== rpl23a (60S ribosomal protein L23a) in Xenopus tropicalis [Q6DEP9] ==

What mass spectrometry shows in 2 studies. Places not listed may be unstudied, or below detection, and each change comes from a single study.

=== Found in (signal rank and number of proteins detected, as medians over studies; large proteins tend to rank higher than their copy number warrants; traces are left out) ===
- back skin | no. 310 of 2100 (1 study)
- toe tip with claw | no. 320 of 2100 (1 study)
- toe tip | no. 350 of 2300 (1 study)
- embryo | no. 410 of 1900 (1 study)